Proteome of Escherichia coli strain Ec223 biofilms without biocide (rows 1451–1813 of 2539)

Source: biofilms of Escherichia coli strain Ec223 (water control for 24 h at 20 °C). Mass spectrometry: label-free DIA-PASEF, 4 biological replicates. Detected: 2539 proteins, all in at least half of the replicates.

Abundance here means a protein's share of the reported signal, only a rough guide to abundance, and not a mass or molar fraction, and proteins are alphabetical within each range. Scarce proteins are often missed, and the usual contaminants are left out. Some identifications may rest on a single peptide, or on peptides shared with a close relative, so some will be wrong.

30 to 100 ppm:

| gene name | protein name |
| --- | --- |
| aaeR | HTH-type transcriptional activator AaeR |
| aas | Bifunctional protein Aas |
| aat | Leucyl/phenylalanyl-tRNA--protein transferase |
| aceK | Isocitrate dehydrogenase kinase/phosphatase |
| acpT | 4'-phosphopantetheinyl transferase AcpT |
| ais | Lipopolysaccharide core heptose(II)-phosphate phosphatase |
| alkA | DNA-3-methyladenine glycosylase 2 |
| allR | HTH-type transcriptional repressor AllR |
| amiA | N-acetylmuramoyl-L-alanine amidase AmiA |
| ampD | 1,6-anhydro-N-acetylmuramyl-L-alanine amidase AmpD |
| anmK | Anhydro-N-acetylmuramic acid kinase |
| apaH | Bis(5'-nucleosyl)-tetraphosphatase [symmetrical] |
| argH | Argininosuccinate lyase |
| arnD | Probable 4-deoxy-4-formamido-L-arabinose-phosphoundecaprenol deformylase ArnD |
| aroL | Shikimate kinase 2 |
| artQ | Arginine ABC transporter permease protein ArtQ |
| asnC | Regulatory protein AsnC |
| atpC | ATP synthase epsilon chain |
| atpE | ATP synthase subunit c |
| bcsA | Cellulose synthase catalytic subunit [UDP-forming] |
| bdcA | Cyclic-di-GMP-binding biofilm dispersal mediator protein |
| bioD1 | ATP-dependent dethiobiotin synthetase BioD 1 |
| birA | Bifunctional ligase/repressor BirA |
| bisC | Biotin sulfoxide reductase |
| btsR | Transcriptional regulatory protein BtsR |
| btsT | Pyruvate/proton symporter BtsT |
| btuB | Vitamin B12 transporter BtuB |
| btuF | Vitamin B12-binding protein |
| cadA | Inducible lysine decarboxylase |
| cadC | Transcriptional activator CadC |
| cbl | HTH-type transcriptional regulator cbl |
| cca | Multifunctional CCA protein |
| cdsA | Phosphatidate cytidylyltransferase |
| cfa | Cyclopropane-fatty-acyl-phospholipid synthase |
| cheY | Chemotaxis protein CheY |
| citE | Citrate lyase subunit beta |
| clsB | Cardiolipin synthase B |
| cmoB | tRNA U34 carboxymethyltransferase |
| cmoM | tRNA 5-carboxymethoxyuridine methyltransferase |
| comR | HTH-type transcriptional repressor ComR |
| cpdA | 3',5'-cyclic adenosine monophosphate phosphodiesterase CpdA |
| cra | Catabolite repressor/activator |
| csdA | Cysteine desulfurase CsdA |
| csdE | Sulfur acceptor protein CsdE |
| cueO | Multicopper oxidase CueO |
| cydD | Glutathione/L-cysteine transport system ATP-binding/permease protein CydD |
| dacB | D-alanyl-D-alanine carboxypeptidase DacB |
| dam | DNA adenine methylase |
| dctR | HTH-type transcriptional regulator DctR |
| dcuB | Anaerobic C4-dicarboxylate transporter DcuB |
| dcuC | Anaerobic C4-dicarboxylate transporter DcuC |
| ddpX | D-alanyl-D-alanine dipeptidase |
| deoR | Deoxyribose operon repressor |
| dgcJ | Probable diguanylate cyclase DgcJ |
| dgcQ | Probable diguanylate cyclase DgcQ |
| digH | Glycosyl hydrolase DigH |
| dkgB | Methylglyoxal reductase DkgB |
| dnaB | Replicative DNA helicase DnaB |
| dnaE | DNA polymerase III subunit alpha |
| dpiA | Transcriptional regulatory protein DpiA |
| dpiB | Sensor histidine kinase DpiB |
| dppF | Dipeptide transport ATP-binding protein DppF |
| dsdA | D-serine dehydratase |
| dusA | tRNA-dihydrouridine(20/20a) synthase |
| ebgR | HTH-type transcriptional regulator EbgR |
| elaA | Protein ElaA |
| emtA | Endo-type membrane-bound lytic murein transglycosylase A |
| entF | Enterobactin synthase component F |
| envC | Murein hydrolase activator EnvC |
| envZ | Sensor histidine kinase EnvZ |
| epmB | L-lysine 2,3-aminomutase |
| eptB | Kdo(2)-lipid A phosphoethanolamine 7''-transferase |
| eptC | Phosphoethanolamine transferase EptC |
| etk | Tyrosine-protein kinase etk |
| eutC | Ethanolamine ammonia-lyase small subunit |
| eutL | Bacterial microcompartment shell protein EutL |
| exbB | Biopolymer transport protein ExbB |
| fdhE | Protein FdhE |
| fepB | Ferric enterobactin-binding periplasmic protein FepB |
| fetA | Probable iron export ATP-binding protein FetA |
| fhuC | Iron(3+)-hydroxamate import ATP-binding protein FhuC |
| finO | Fertility inhibition protein |
| flgE | Flagellar hook protein FlgE |
| flgH | Flagellar L-ring protein |
| flk | Flagellar regulator flk |
| focA | Formate channel FocA |
| ftsI | Peptidoglycan D,D-transpeptidase FtsI |
| ftsK | DNA translocase FtsK |
| fucO | Lactaldehyde reductase |
| gadB | Glutamate decarboxylase beta |
| gadW | HTH-type transcriptional regulator GadW |
| galR | HTH-type transcriptional regulator GalR |
| galS | HTH-type transcriptional regulator GalS |
| gcvA | Glycine cleavage system transcriptional activator |
| gfcC | Uncharacterized protein GfcC |
| gfcD | Uncharacterized lipoprotein GfcD |
| gfcE | Putative polysaccharide export protein GfcE |
| ggaR | HTH-type transcriptional regulator GgaR |
| ghrA | Glyoxylate/hydroxypyruvate reductase A |
| glcD | Glycolate oxidase subunit GlcD |
| glcE | Glycolate oxidase subunit GlcE |
| glgX | Glycogen debranching enzyme |
| glnE | Bifunctional glutamine synthetase adenylyltransferase/adenylyl-removing enzyme |
| glnL | Sensory histidine kinase/phosphatase NtrB |
| glpB | Anaerobic glycerol-3-phosphate dehydrogenase subunit B |
| glpC | Anaerobic glycerol-3-phosphate dehydrogenase subunit C |
| glpF | Glycerol uptake facilitator protein |
| glpT | Glycerol-3-phosphate transporter |
| glrR | Transcriptional regulatory protein GlrR |
| glsA2 | Glutaminase 2 |
| greB | Transcription elongation factor GreB |
| gsk | Guanosine-inosine kinase |
| hda | DnaA regulatory inactivator Hda |
| hemD | Uroporphyrinogen-III synthase |
| hemN | Oxygen-independent coproporphyrinogen III oxidase |
| hexR | HTH-type transcriptional regulator HexR |
| hisF | Imidazole glycerol phosphate synthase subunit HisF |
| holA | DNA polymerase III subunit delta |
| holC | DNA polymerase III subunit chi |
| hslJ | Heat shock protein HslJ |
| htrL | Protein HtrL |
| hxpA | Hexitol phosphatase A |
| hybD | Hydrogenase 2 maturation protease |
| hypD | Hydrogenase maturation factor HypD |
| hypE | Carbamoyl dehydratase HypE |
| iadA | Isoaspartyl dipeptidase |
| ibaG | Acid stress protein IbaG |
| ilvA | L-threonine dehydratase biosynthetic IlvA |
| ilvY | HTH-type transcriptional regulator IlvY |
| ispE | 4-diphosphocytidyl-2-C-methyl-D-erythritol kinase |
| kdpE | KDP operon transcriptional regulatory protein KdpE |
| kdsC | 3-deoxy-D-manno-octulosonate 8-phosphate phosphatase KdsC |
| kdsD | Arabinose 5-phosphate isomerase KdsD |
| kup | Low affinity potassium transport system protein Kup |
| lacI | Lactose operon repressor |
| leuC | 3-isopropylmalate dehydratase large subunit |
| leuD | 3-isopropylmalate dehydratase small subunit |
| livK | Leucine-specific-binding protein |
| lnt | Apolipoprotein N-acyltransferase |
| lptF | Lipopolysaccharide export system permease protein LptF |
| lpxL | Lipid A biosynthesis lauroyltransferase |
| lpxP | Lipid A biosynthesis palmitoleoyltransferase |
| lpxT | Lipid A 1-diphosphate synthase |
| lsrA | Autoinducer 2 import ATP-binding protein LsrA |
| ltnD | L-threonate dehydrogenase |
| mak | Fructokinase |
| mazG | Nucleoside triphosphate pyrophosphohydrolase |
| mdoB | Phosphoglycerol transferase I |
| mdoH | Glucans biosynthesis glucosyltransferase H |
| melB | Melibiose permease |
| menI | 1,4-dihydroxy-2-naphthoyl-CoA hydrolase |
| metF | 5,10-methylenetetrahydrofolate reductase |
| metL | Bifunctional aspartokinase/homoserine dehydrogenase 2 |
| miaA | tRNA dimethylallyltransferase |
| mioC | Protein MioC |
| mlaB | Intermembrane phospholipid transport system binding protein MlaB |
| mlc | DNA-binding transcriptional repressor Mlc |
| mltC | Membrane-bound lytic murein transglycosylase C |
| mltG | Endolytic murein transglycosylase |
| moaC | Cyclic pyranopterin monophosphate synthase |
| moaE | Molybdopterin synthase catalytic subunit |
| mobA | Molybdenum cofactor guanylyltransferase |
| mobB | Molybdopterin-guanine dinucleotide biosynthesis adapter protein |
| modF | ABC transporter ATP-binding protein ModF |
| mrdA | Peptidoglycan D,D-transpeptidase MrdA |
| mrdB | Peptidoglycan glycosyltransferase MrdB |
| mscK | Mechanosensitive channel MscK |
| mtfA | Mlc titration factor A |
| mug | G/U mismatch-specific DNA glycosylase |
| mukE | Chromosome partition protein MukE |
| mukF | Chromosome partition protein MukF |
| murQ | N-acetylmuramic acid 6-phosphate etherase |
| mutL | DNA mismatch repair protein MutL |
| mutM | Formamidopyrimidine-DNA glycosylase |
| mutT | 8-oxo-dGTP diphosphatase |
| mutY | Adenine DNA glycosylase |
| nanR | HTH-type transcriptional repressor NanR |
| narV | Respiratory nitrate reductase 2 gamma chain |
| nfi | Endonuclease V |
| nfsA | Oxygen-insensitive NADPH nitroreductase |
| nikA | Nickel-binding periplasmic protein |
| nlpE | Lipoprotein NlpE |
| nrdF | Ribonucleoside-diphosphate reductase 2 subunit beta |
| nth | Endonuclease III |
| nudC | NAD-capped RNA hydrolase NudC |
| nudF | ADP-ribose pyrophosphatase |
| nudJ | Phosphatase NudJ |
| nuoM | NADH-quinone oxidoreductase subunit M |
| ogt | Methylated-DNA--protein-cysteine methyltransferase |
| oppB | Oligopeptide transport system permease protein OppB |
| otsB | Trehalose-6-phosphate phosphatase |
| panE | 2-dehydropantoate 2-reductase |
| paoA | Aldehyde oxidoreductase iron-sulfur-binding subunit PaoA |
| paoB | Aldehyde oxidoreductase FAD-binding subunit PaoB |
| patA | Putrescine aminotransferase |
| pcm | Protein-L-isoaspartate O-methyltransferase |
| pdeB | Probable cyclic di-GMP phosphodiesterase PdeB |
| pdeN | Probable cyclic di-GMP phosphodiesterase PdeN |
| pdhR | Pyruvate dehydrogenase complex repressor |
| pdxY | Pyridoxal kinase PdxY |
| perM | Putative permease PerM |
| phoB | Phosphate regulon transcriptional regulatory protein PhoB |
| phoQ | Sensor protein PhoQ |
| pncB | Nicotinate phosphoribosyltransferase |
| pncC | Nicotinamide-nucleotide amidohydrolase PncC |
| pqiC | Intermembrane transport lipoprotein PqiC |
| prlF | Antitoxin PrlF |
| prmC | Release factor glutamine methyltransferase |
| pspC | Phage shock protein C |
| punR | HTH-type transcriptional regulator PunR |
| puuB | Gamma-glutamylputrescine oxidoreductase |
| puuD | Gamma-glutamyl-gamma-aminobutyrate hydrolase PuuD |
| radA | DNA repair protein RadA |
| ravA | Regulatory ATPase RavA |
| rbsA | Ribose import ATP-binding protein RbsA |
| rbsD | D-ribose pyranase |
| rbsR | Ribose operon repressor |
| rcsC | Sensor histidine kinase RcsC |
| rdsA | Ribosomal RNA dihydrouridine synthase |
| recD | RecBCD enzyme subunit RecD |
| rluE | Ribosomal large subunit pseudouridine synthase E |
| rna | Ribonuclease I |
| rpoN | RNA polymerase sigma-54 factor |
| rpsQ | Small ribosomal subunit protein uS17 |
| rssB | Regulator of RpoS |
| rstA | Transcriptional regulatory protein RstA |
| rsxG | Ion-translocating oxidoreductase complex subunit G |
| ruvB | Holliday junction branch migration complex subunit RuvB |
| sanA | Protein SanA |
| sapA | Probable ABC transporter periplasmic-binding protein SapA |
| sapB | Putrescine export system permease protein SapB |
| sapD | Putrescine export system ATP-binding protein SapD |
| secE | Protein translocase subunit SecE |
| selO | Protein nucleotidyltransferase SelO |
| selU | tRNA 2-selenouridine synthase |
| slmA | Nucleoid occlusion factor SlmA |
| srlB | PTS system glucitol/sorbitol-specific EIIA component |
| sseB | Protein SseB |
| sstT | Serine/threonine transporter SstT |
| sufB | Iron-sulfur cluster assembly protein SufB |
| sufE | Cysteine desulfuration protein SufE |
| syd | Protein Syd |
| tag | DNA-3-methyladenine glycosylase 1 |
| tamB | Translocation and assembly module subunit TamB |
| tatE | Sec-independent protein translocase protein TatE |
| tdcE | PFL-like enzyme TdcE |
| tonB | Protein TonB |
| treC | Trehalose-6-phosphate hydrolase |
| trg | Methyl-accepting chemotaxis protein III |
| trmD | tRNA (guanine-N(1)-)-methyltransferase |
| trmL | tRNA (cytidine(34)-2'-O)-methyltransferase |
| trpR | Trp operon repressor |
| truC | tRNA pseudouridine synthase C |
| trxC | Thioredoxin 2 |
| tsr | Methyl-accepting chemotaxis protein I |
| ttcA | tRNA-cytidine(32) 2-sulfurtransferase |
| tus | DNA replication terminus site-binding protein |
| tyrA | T-protein |
| ubiG | Ubiquinone biosynthesis O-methyltransferase |
| ubiH | 2-octaprenyl-6-methoxyphenol hydroxylase |
| ubiK | Ubiquinone biosynthesis accessory factor UbiK |
| ubiX | Flavin prenyltransferase UbiX |
| uidR | HTH-type transcriptional regulator UidR |
| uppP | Undecaprenyl-diphosphatase |
| uspC | Universal stress protein C |
| uspD | Universal stress protein D |
| uvrC | UvrABC system protein C |
| uvrD | DNA helicase II |
| uxuR | Uxu operon transcriptional regulator |
| wecF | TDP-N-acetylfucosamine:lipid II N-acetylfucosaminyltransferase |
| xylB | Xylulose kinase |
| xylF | D-xylose-binding periplasmic protein |
| yafC | Uncharacterized HTH-type transcriptional regulator YafC |
| yafK | Putative L,D-transpeptidase YafK |
| yafS | Uncharacterized protein YafS |
| yafV | Omega-amidase YafV |
| yaiI | UPF0178 protein YaiI |
| yajI | Uncharacterized lipoprotein YajI |
| ybbJ | Inner membrane protein YbbJ |
| ybcH | Uncharacterized protein YbcH |
| ybdF | Uncharacterized protein YbdF |
| ybfE | Uncharacterized protein YbfE |
| ybfF | Esterase YbfF |
| ybhL | Inner membrane protein YbhL |
| ybhP | Uncharacterized protein YbhP |
| ybjI | 5-amino-6-(5-phospho-D-ribitylamino)uracil phosphatase YbjI |
| ybjS | Uncharacterized protein YbjS |
| ycaQ | Interstrand DNA cross-link repair glycosylase |
| ycbX | Uncharacterized protein YcbX |
| ycbZ | Putative Lon protease homolog |
| yccF | Inner membrane protein YccF |
| yccS | Inner membrane protein YccS |
| ycfL | Uncharacterized protein YcfL |
| ycgL | Protein YcgL |
| ychJ | UPF0225 protein YchJ |
| yciH | Uncharacterized protein YciH |
| ycjW | Uncharacterized HTH-type transcriptional regulator YcjW |
| ydcI | Uncharacterized HTH-type transcriptional regulator YdcI |
| ydcK | Uncharacterized acetyltransferase YdcK |
| ydfG | NADP-dependent 3-hydroxy acid dehydrogenase YdfG |
| ydgD | Uncharacterized serine protease YdgD |
| ydhJ | Uncharacterized protein YdhJ |
| ydhR | Putative monooxygenase YdhR |
| ydhX | Uncharacterized ferredoxin-like protein YdhX |
| ydiV | Putative anti-FlhC(2)FlhD(4) factor YdiV |
| ydjE | Inner membrane metabolite transport protein YdjE |
| ydjF | Uncharacterized HTH-type transcriptional regulator YdjF |
| yeaE | Methylglyoxal reductase YeaE |
| yeaO | Uncharacterized protein YeaO |
| yedD | Uncharacterized lipoprotein YedD |
| yedK | Abasic site processing protein YedK |
| yefM | Antitoxin YefM |
| yeiW | UPF0153 protein YeiW |
| yejA | Uncharacterized protein YejA |
| yejG | Uncharacterized protein YejG |
| yfdC | Inner membrane protein YfdC |
| yfeW | Putative D-alanyl-D-alanine carboxypeptidase |
| yffB | Protein YffB |
| yfgD | Uncharacterized protein YfgD |
| yfgJ | Uncharacterized protein YfgJ |
| yfhG | Uncharacterized protein YfhG |
| ygbI | Uncharacterized HTH-type transcriptional regulator YgbI |
| ygdR | Uncharacterized lipoprotein YgdR |
| ygeX | Diaminopropionate ammonia-lyase |
| ygfX | Inner membrane protein YgfX |
| yhbP | UPF0306 protein YhbP |
| yhdZ | Uncharacterized amino-acid ABC transporter ATP-binding protein YhdZ |
| yhhA | Uncharacterized protein YhhA |
| yhiI | Uncharacterized protein YhiI |
| yhjD | Inner membrane protein YhjD |
| yicN | Uncharacterized protein YicN |
| yicS | Uncharacterized protein YicS |
| yidQ | Uncharacterized protein YidQ |
| yihS | Sulfoquinovose isomerase |
| yijO | Uncharacterized HTH-type transcriptional regulator YijO |
| yjcE | Uncharacterized Na(+)/H(+) exchanger YjcE |
| yjdJ | Uncharacterized protein YjdJ |
| yjeI | Uncharacterized protein YjeI |
| yjfP | Esterase YjfP |
| yjiM | Putative dehydratase subunit YjiM |
| yjiN | Uncharacterized protein YjiN |
| yjjA | Uncharacterized protein YjjA |
| yjjV | Uncharacterized metal-dependent hydrolase YjjV |
| ymcF | Protein YmcF |
| yncE | Uncharacterized protein YncE |
| yncG | Uncharacterized GST-like protein YncG |
| yneJ | Uncharacterized HTH-type transcriptional regulator YneJ |
| ynfC | UPF0257 lipoprotein YnfC |
| ynfG | Probable anaerobic dimethyl sulfoxide reductase chain YnfG |
| yniB | Uncharacterized protein YniB |
| ynjA | Uncharacterized protein YnjA |
| ynjB | Protein YnjB |
| ynjH | Uncharacterized protein YnjH |
| yodC | Uncharacterized protein YodC |
| yohF | Uncharacterized oxidoreductase YohF |
| ypeA | Acetyltransferase YpeA |
| yqgE | UPF0301 protein YqgE |
| yqgF | Putative pre-16S rRNA nuclease |
| yqjH | NADPH-dependent ferric-chelate reductase |
| yraR | Putative NAD(P)-binding protein YraR |
| yrfF | Putative membrane protein IgaA homolog |
| ytfR | Galactofuranose transporter ATP-binding protein YtfR |
| zntB | Zinc transport protein ZntB |